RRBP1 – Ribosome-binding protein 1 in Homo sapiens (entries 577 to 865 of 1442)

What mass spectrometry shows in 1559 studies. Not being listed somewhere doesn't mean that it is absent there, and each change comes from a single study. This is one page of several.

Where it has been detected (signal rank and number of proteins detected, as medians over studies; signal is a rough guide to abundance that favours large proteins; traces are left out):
* HMy2.C1R cells  #1000 of 7700 (1 study)
* PC-3 and PC-3M cells  #590 of 2600 (1 study)
* glomeruli  #670 of 3400 (2 studies, 340 to 1000)
* T47D cells  #750 of 4300 (8 studies, middle half 280 to 1100)
* Flp-In 293 cells  #1000 of 7700 (1 study)
* B-ALL cells  #490 of 1800 (1 study)
* paraganglioma  #680 of 3500 (1 study)
* MCF7 cells  #760 of 4200 (35 studies, middle half 240 to 1200)
* alveolar type 2 epithelial cells  #590 of 2600 (1 study)
* amnion  #540 of 2100 (1 study)
* duodenum  #430 of 1300 (2 studies, 230 to 620)
* SCC-25 cells  #680 of 3300 (1 study)
* muscle-tendon tissue  #650 of 3000 (1 study)
* H4 neuroglioma cells  #700 of 3500 (1 study)
* HCC827 cells  #800 of 4500 (2 studies, 230 to 1400)
* Hs 766T cells  #590 of 2400 (2 studies, 440 to 730)
* peritoneum  #220 of 320 (1 study)
* heart left ventricle  #890 of 5500 (3 studies, 420 to 1700)
* B cells  #650 of 2900 (3 studies, 480 to 1400)
* 22Rv1 cells  #860 of 5100 (9 studies, middle half 820 to 2100)
* BEAS-2B cells  #870 of 5100 (2 studies, 560 to 1200)
* mature monocyte-derived dendritic cells  #750 of 3800 (1 study)
* HAP1 cells  #1000 of 7100 (11 studies, middle half 380 to 1400)
* neuroepithelial stem cells  #700 of 3200 (1 study)
* bile  #560 of 2000 (2 studies, 490 to 620)
* bronchoalveolar lavage fluid (Homo sapiens with Severe acute respiratory syndrome coronavirus 2)  #330 of 720 (1 study)
* aortic valve  #760 of 3800 (1 study)
* skin dermal-epidermal junction  #380 of 920 (1 study)
* NIH:OVCAR-3 cells  #880 of 4900 (1 study)
* adipocytes  #770 of 3700 (2 studies, 160 to 1400)
* HepaRG cells  #590 of 2200 (3 studies, 220 to 630)
* HCT-15 cells  #970 of 5900 (2 studies, 890 to 1000)
* pheochromocytoma cells  #760 of 3600 (1 study)
* HK-2 cells  #860 of 4600 (2 studies, 510 to 1200)
* BT-20 cells  #1000 of 6000 (2 studies, 48 to 1900)
* THP-1 macrophages  #890 of 4800 (8 studies, middle half 590 to 1200)
* intermediate monocytes  #820 of 4100 (1 study)
* A375R cells  #970 of 5600 (1 study)
* cerebral organoids  #990 of 5700 (8 studies, middle half 550 to 1300)
* monocyte-derived mature dendritic cells  #810 of 3900 (1 study)
* SK-N-SH cells (Homo sapiens with West Nile virus)  #740 of 3200 (1 study)
* MCF10A cells  #770 of 3400 (11 studies, middle half 380 to 850)
* mature monocyte-derived dendritic cells (Homo sapiens with human herpesvirus 1)  #810 of 3800 (1 study)
* monocyte-derived mature dendritic cells (Homo sapiens with Human alphaherpesvirus 2)  #820 of 3900 (1 study)
* 143B cells  #890 of 4500 (1 study)
* HEK293A cells  #880 of 4400 (1 study)
* UMRC-2 cells  #660 of 2400 (1 study)
* T2 cells  #920 of 4700 (1 study)
* SW48 cells  #790 of 3400 (1 study)
* mature monocyte-derived dendritic cells (Homo sapiens with human herpesvirus 2)  #850 of 3800 (1 study)
* OPM-2 cells  #1200 of 8100 (1 study)
* DLD-1 cells  #840 of 3800 (9 studies, middle half 470 to 1300)
* HCC38 cells  #430 of 960 (1 study)
* SCaBER cells  #1000 of 5400 (1 study)
* carotid atherosclerotic plaque  #760 of 3000 (2 studies, 500 to 1000)
* MO3.13 cells  #600 of 1800 (4 studies, 7 to 1100)
* VCaP cells  #1100 of 6300 (2 studies, 790 to 1400)
* visceral adipose tissue  #660 of 2300 (3 studies, 460 to 690)
* OCI-AML3 cells  #890 of 4100 (3 studies, 330 to 1300)
* monocyte-derived mature dendritic cells (Homo sapiens with Human alphaherpesvirus 1)  #870 of 3900 (1 study)
* NCI-H292 cells  #630 of 2000 (1 study)
* THP-1 cells  #940 of 4400 (19 studies, middle half 490 to 1400)
* air-liquid interface bronchial epithelial cultures (Homo sapiens with Rhinovirus C)  #620 of 1900 (1 study)
* epidermis of skin equivalent  #870 of 3700 (1 study)
* PL45 cells  #720 of 2500 (1 study)
* inner foreskin  #350 of 580 (1 study)
* HEK293T cells  #1000 of 5100 (48 studies, middle half 500 to 1700)
* skull  #940 of 4200 (2 studies, 330 to 1600)
* HMEC-1 cells  #840 of 3300 (1 study)
* T-REx-293 cells  #1200 of 7100 (2 studies, 1100 to 1300)
* iPSC-derived cardiomyocyte differentiation culture  #970 of 4400 (1 study)
* tear fluid and conjunctival cells  #490 of 1100 (1 study)
* COR-L24 cells  #1400 of 8500 (1 study)
* SUIT-2 cells  #740 of 2500 (1 study)
* SK-MEL-147 cells  #1300 of 8000 (1 study)
* T24 cells  #980 of 4400 (4 studies, 180 to 2300)
* ReN-derived astrocytes  #720 of 2300 (1 study)
* HT-29 cells  #1300 of 7100 (6 studies, 16 to 1800)
* esophageal epithelium  #740 of 2500 (1 study)
* ML-2 cells  #1100 of 5800 (1 study)
* outer foreskin  #370 of 600 (1 study)
* LS174T cells  #1000 of 4700 (2 studies, 780 to 1300)
* SeAx cells  #900 of 3500 (1 study)
* MV4-11 cells  #1300 of 6700 (5 studies, 480 to 1300)
* embryo  #530 of 1200 (1 study)
* LN-18 cells  #740 of 2300 (1 study)
* jejunal enterocytes  #1200 of 6200 (1 study)
* ocular surface  #620 of 1600 (1 study)
* neural stem cells  #1400 of 8400 (2 studies, 1400 to 1500)
* breast lobules  #470 of 900 (1 study)
* HEK293 cells  #1200 of 5900 (48 studies, middle half 740 to 1900)
* subcutaneous adipose tissue  #880 of 3100 (4 studies, 650 to 1700)
* epidermal keratinocytes  #860 of 2900 (3 studies, 140 to 2200)
* leukemic stem/progenitor cells  #1400 of 7800 (1 study)
* D283 Med cells  #1500 of 9600 (1 study)
* nucleus pulposus  #460 of 830 (1 study)
* MIA PaCa-2 cells  #1200 of 5200 (11 studies, middle half 440 to 1500)
* induced neurons  #1300 of 6700 (4 studies, 340 to 1700)
* OV81.2 cells  #1400 of 7200 (1 study)
* epithelial cells  #860 of 2900 (1 study)
* HL-60 cells  #1100 of 4600 (6 studies, 640 to 2900)
* SKM-1 cells  #1300 of 6000 (1 study)
* H292 cells  #670 of 1700 (1 study)
* mobilized peripheral blood CD34+ cells  #1500 of 8300 (1 study)
* MOLM-13 cells  #1200 of 4800 (4 studies, 540 to 1300)
* medulloblastoma  #1500 of 7700 (2 studies, 870 to 2100)
* HEL92.1.7 cells  #1300 of 5800 (1 study)
* H1299 cells  #1400 of 7300 (3 studies, 1200 to 1800)
* teratoma  #990 of 3400 (1 study)
* MOLT-4 cells  #1300 of 5600 (2 studies, 1100 to 1400)
* QBI-293 cells  #1400 of 7000 (1 study)
* patient-derived glioblastoma cells  #1100 of 4100 (1 study)
* neural progenitor cells  #1300 of 5700 (5 studies, 740 to 2200)
* thyroid  #750 of 1900 (3 studies, 100 to 1100)
* CD4+ T cells  #1200 of 5200 (4 studies, 950 to 1600)
* triple-negative breast cancer cells  #810 of 2300 (1 study)
* stem cell-derived islets  #1200 of 4700 (1 study)
* THP-1 cells (Homo sapiens with Semliki Forest virus)  #1200 of 4900 (1 study)
* RS4;11 cells  #1300 of 5800 (1 study)
* jejunal enteroids  #1400 of 6700 (1 study)
* thoracic aorta  #1400 of 6800 (1 study)
* tubulointerstitium  #630 of 1300 (1 study)
* ovary  #1100 of 3600 (2 studies, 680 to 1400)
* hepatocyte-like cells  #1000 of 3300 (1 study)
* ACH-3P cells  #900 of 2600 (1 study)
* gastric tumor tissue immune cells  #720 of 1600 (1 study)
* 786-O cells  #590 of 1100 (2 studies, 290 to 880)
* organotypic epidermis  #1500 of 6700 (1 study)
* white matter  #1500 of 6900 (1 study)
* tear fluid  #930 of 2700 (4 studies, 660 to 1500)
* NCI-H2030 cells  #1400 of 5600 (2 studies, 1300 to 1400)
* CD34+ bone marrow cells  #1200 of 4100 (1 study)
* circulating osteoprogenitor cells  #980 of 2900 (1 study)
* T cells  #1100 of 3700 (7 studies, 800 to 2200)
* bone marrow  #1100 of 3800 (2 studies, 690 to 1600)
* CD8+ T cell clones  #990 of 2800 (1 study)
* chronic lymphocytic leukemia cells  #1200 of 3800 (3 studies, 230 to 1500)
* H1792 cells  #1000 of 2900 (1 study)
* anus  #940 of 2600 (1 study)
* HEK293 Flp-In cells  #1700 of 8400 (1 study)
* skin tumor  #1500 of 6500 (1 study)
* AML cells  #1500 of 5800 (4 studies, 130 to 1500)
* SNU-475 cells  #610 of 1000 (1 study)
* MDA-MB-436 cells  #780 of 1600 (1 study)
* A2780 cells  #1500 of 6100 (4 studies, 940 to 2500)
* outer annulus fibrosus  #750 of 1500 (1 study)
* mural thrombus  #800 of 1700 (1 study)
* LP-1 cells  #1800 of 8100 (1 study)
* stratum corneum  #1200 of 3500 (1 study)
* jejunal mucosa  #1600 of 6400 (1 study)
* KCNR cells  #1800 of 8700 (1 study)
* HD-MB03 cells  #1300 of 4300 (2 studies, 860 to 1700)
* OE19 cells  #1100 of 3200 (1 study)
* 3D intestinal model (Homo sapiens with Entamoeba histolytica)  #700 of 1200 (1 study)
* dermal interstitial fluid  #710 of 1300 (1 study)
* NCI-H23 cells  #1600 of 6100 (2 studies, 900 to 2200)
* 3D intestinal model  #650 of 1100 (1 study)
* SK-N-BE(2) cells (Homo sapiens with Human alphaherpesvirus 3)  #1500 of 5600 (1 study)
* PeTa cells  #1200 of 3700 (1 study)
* SEM cells  #1800 of 8100 (1 study)
* C1R cells  #970 of 2200 (1 study)
* NCI-H660 cells  #2000 of 9500 (1 study)
* prostate tumor orthograft (Homo sapiens with Mus musculus)  #1100 of 3000 (1 study)
* mammary gland  #640 of 950 (1 study)
* intrahepatic cholangiocarcinoma cell lines  #1100 of 2700 (1 study)
* DU145 cells  #1600 of 6200 (2 studies)
* menstrual blood-derived mesenchymal stem cells  #740 of 1300 (1 study)
* induced regulatory T cells  #1200 of 3500 (1 study)
* skin organoid epidermis  #1800 of 7100 (1 study)
* H460 cells  #1500 of 4800 (2 studies, 360 to 2600)
* MEG-01 cells  #1800 of 7300 (2 studies, 1100 to 2500)
* CD4+CCR6+ T cells  #1500 of 5000 (1 study)
* HEK293T cells (Homo sapiens with Severe acute respiratory syndrome coronavirus 2)  #1500 of 5200 (1 study)
* BT12 cells  #1000 of 2400 (1 study)
* CD8+ CAR-T cells  #1700 of 6400 (1 study)
* Ramos cells  #1600 of 5500 (4 studies, 1300 to 2100)
* brain  #1700 of 5700 (2 studies, 1400 to 1900)
* H1688 cells  #1000 of 2200 (1 study)
* HSC-6 cells  #1200 of 3200 (1 study)
* trigeminal ganglion  #1100 of 2300 (1 study)
* dorsolateral prefrontal cortex  #1200 of 2800 (1 study)
* cardiac microtissue  #1300 of 3300 (1 study)
* brain organoids (Homo sapiens with Oropouche virus)  #1600 of 5200 (1 study)
* left ventricle  #1600 of 5000 (5 studies, 1100 to 1900)
* HEL cells  #1700 of 5500 (1 study)
* meninges  #1200 of 2800 (2 studies)
* femoral artery  #1400 of 3600 (1 study)
* epiretinal membrane  #780 of 1200 (1 study)
* skeletal muscle  #1600 of 4700 (3 studies, 1400 to 3100)
* medulloblastoma tumor  #2100 of 8300 (1 study)
* lymphoma cell lines  #2200 of 9100 (1 study)
* carotid artery  #1100 of 2200 (1 study)
* intervertebral disc (Homo sapiens with Mycobacterium tuberculosis)  #870 of 1400 (1 study)
* saliva  #820 of 1200 (1 study)
* gingival crevicular fluid (Homo sapiens with microbial community)  #1200 of 2500 (1 study)
* RT-112 cells  #1200 of 2600 (2 studies, 630 to 1800)
* iPSC-derived neurons  #2000 of 6800 (6 studies, 810 to 4600)
* telencephalic organoids  #1900 of 5900 (1 study)
* blood serum  #880 of 1300 (1 study)
* intervertebral disc  #920 of 1400 (1 study)
* Purkinje cells  #1400 of 3400 (1 study)
* K562 cells  #1900 of 6100 (21 studies, middle half 1100 to 2300)
* SiHa cells  #940 of 1400 (1 study)
* LGG275 astrocytoma cells  #1800 of 5300 (1 study)
* Jurkat cells  #2000 of 6300 (14 studies, middle half 1100 to 2600)
* rectal cancer  #1600 of 4000 (1 study)
* neutrophils  #1400 of 2900 (5 studies, 49 to 3000)
* iPSC-derived dopaminergic neurons  #2400 of 8800 (1 study)
* blastocyst  #1900 of 5800 (1 study)
* Merkel cell carcinoma xenograft tumor (Homo sapiens with Mus musculus)  #2600 of 11000 (1 study)
* right atrial appendage  #1600 of 3900 (1 study)
* platelets  #1500 of 3500 (4 studies, 870 to 2500)
* SH-SY5Y cells  #2200 of 7300 (14 studies, middle half 1000 to 2400)
* LUHMES cells  #1800 of 4700 (2 studies, 1300 to 2300)
* neuroblastoma cells  #1100 of 1600 (3 studies, 270 to 1100)
* pluripotent stem cell-derived neurons  #1700 of 4100 (1 study)
* anterior lens capsule  #2000 of 5500 (1 study)
* diffuse intrinsic pontine glioma cells  #1600 of 3300 (1 study)
* MDA-MB-415 cells  #1700 of 4000 (1 study)
* WaGa cells (Homo sapiens with Merkel cell polyomavirus)  #1800 of 4200 (1 study)
* Mast97 cells  #2600 of 8700 (1 study)
* SU-DIPGXIII cells  #1400 of 2600 (1 study)
* sperm  #1900 of 4500 (4 studies, 380 to 2500)
* SK-N-BE(2) cells  #2300 of 6600 (2 studies, 1400 to 3100)
* sputum  #1200 of 1900 (2 studies, 1200 to 1300)
* CD8+ T cells  #1400 of 2600 (3 studies, 420 to 1900)
* hematopoietic stem cells  #1700 of 3500 (1 study)
* thrombus  #1400 of 2300 (1 study)
* naive B cells  #1600 of 3300 (2 studies, 1200 to 2100)
* high-grade glioma  #1700 of 3500 (2 studies, 1200 to 2100)
* blood neutrophils  #1900 of 4200 (4 studies, 1500 to 2300)
* hippocampal graft (Homo sapiens with Mus musculus)  #2500 of 7600 (1 study)
* myocardium  #1600 of 2800 (1 study)
* seminal vesicle  #1300 of 1800 (1 study)
* neurons  #2300 of 5800 (1 study)
* appendix  #1300 of 2000 (1 study)
* frontal cortex  #2000 of 4200 (2 studies, 410 to 3500)
* MAST109 cells  #2900 of 8700 (1 study)
* double-positive cells  #2300 of 5800 (1 study)
* temporal cortex  #2300 of 5300 (1 study)
* hippocampus  #2100 of 4200 (3 studies, 1800 to 2600)
* iPSC-derived midbrain dopaminergic neurons  #2800 of 6800 (2 studies, 770 to 4800)
* differentiated neurons  #1900 of 3200 (1 study)
* germinal vesicle oocytes  #2700 of 6000 (1 study)
* right ventricle myocardium  #1800 of 2600 (1 study)
* olfactory bulb  #2000 of 3300 (1 study)
* cardiac organoids  #2600 of 5200 (2 studies, 1900 to 3200)
* perirhinal cortex  #2500 of 4900 (1 study)
* iPSC-derived cortical neurons  #2700 of 5500 (2 studies, 1900 to 3400)
* cultured adipocytes  #2800 of 6000 (1 study)
* premotor cortex  #2200 of 3700 (1 study)
* NLF cells  #2200 of 3600 (1 study)
* NBL-S cells  #2300 of 3900 (1 study)
* heart  #2400 of 4200 (3 studies, 780 to 3000)
* CD3+ T cells  #2100 of 3100 (1 study)
* HCC1937 cells  #2400 of 4100 (1 study)
* BE(2)-C cells  #3600 of 7400 (1 study)
* CA1 region of hippocampus  #3100 of 5300 (1 study)
* substantia nigra  #3000 of 5000 (2 studies)
* SK-N-BE(2)-C cells  #2900 of 4700 (1 study)
* memory T cells  #3200 of 5500 (1 study)
* SaOS-2 cells  #3200 of 5400 (2 studies, 2600 to 3800)
* brainstem  #2800 of 4000 (1 study)
* cerebral cortex  #3300 of 5600 (3 studies, 1600 to 3800)
* CD4+ CAR-T cells  #3200 of 5100 (1 study)
* entorhinal cortex  #3100 of 4800 (1 study)
* naive T cells  #3700 of 5400 (1 study)
* 2-cell embryo  #4200 of 6100 (1 study)

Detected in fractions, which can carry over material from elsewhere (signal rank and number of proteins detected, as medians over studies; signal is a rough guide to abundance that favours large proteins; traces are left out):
* Huh7 cells, cytoplasm  #1 of 5700 (1 study)
* appendix, lysosome-enriched fraction  #10 of 2100 (1 study)
* Huh7 cells, nucleus  #16 of 4200 (1 study)
* adipocytes, mitochondria  #11 of 2000 (1 study)
* fibroblasts, organelles (Homo sapiens with Murine respirovirus)  #26 of 6700 (1 study)
* fibroblasts, organelles  #26 of 6700 (1 study)
* plasma cells, cell surface  #21 of 3500 (1 study)
* SW1353 cells, ribosomes  #7 of 360 (1 study)
* Caco-2 cells, membranes  #20 of 2600 (1 study)
* ASC52telo cells, extracellular vesicles  #26 of 3700 (1 study)
* fibroblasts, nucleus  #36 of 6600 (1 study)
* SK-BR-3 cells, membranes  #22 of 2500 (1 study)
* fibroblasts, nucleus (Homo sapiens with Murine respirovirus)  #42 of 6600 (1 study)
* RPE1 cells, chromatin  #39 of 4600 (1 study)
* lung fibroblasts, extracellular matrix  #18 of 850 (1 study)
* glioblastoma cells, mitochondria-associated membranes  #54 of 7500 (1 study)
* cancer-associated fibroblasts, culture medium  #44 of 4100 (1 study)
* RPE-1 cells, cell-derived extracellular matrix  #27 of 1200 (1 study)
* liver, microsomes  #48 of 3800 (1 study)
* PC-3 cells, membranes  #53 of 4600 (1 study)
* hippocampus, RIPA buffer extract  #57 of 4200 (1 study)